## ZMO0824 Uncharacterized protein in Zymomonas mobilis

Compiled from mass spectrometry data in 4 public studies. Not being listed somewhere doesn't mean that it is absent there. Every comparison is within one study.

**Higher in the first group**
* cell pellets of Zymomonas mobilis ZM4 expressing Caulobacter crescentus glycosyl hydrolase GH3; cellobiose-adapted growth vs glucose growth: quantified only in cellobiose (n=3)
* extracellular fraction (culture supernatant) of Zymomonas mobilis ZM4 expressing Caulobacter crescentus glycosyl hydrolase GH3; cellobiose-adapted growth vs glucose growth: quantified only in cellobiose (n=3)

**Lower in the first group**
* Zymomonas mobilis ZM4 cultures in minimal glucose medium; oxygen exposure for 60 min vs anaerobic time zero: 1.6-fold (n=3)
* Zymomonas mobilis ZM4 cultures in minimal glucose medium; oxygen exposure for 120 min vs anaerobic time zero: 2.8-fold (n=3)
* anaerobic minimal-medium cultures of Zymomonas mobilis ZM4 grown on glucose; ammonium-limited shift to N2 fixation (1 h) vs ammonium-replete control at 1 h: 2.8-fold (n=2)
* anaerobic minimal-medium cultures of Zymomonas mobilis ZM4 grown on glucose; ammonium-limited shift to N2 fixation (2 h) vs ammonium-replete control at 2 h: 3.8-fold (n=2)
* Zymomonas mobilis ZM4 cultures grown anaerobically; 50% hydrolysate vs minimal medium: 1.6-fold (n=3)
* Zymomonas mobilis ZM4 cultures grown anaerobically; 100% hydrolysate vs minimal medium: 2.8-fold (n=3)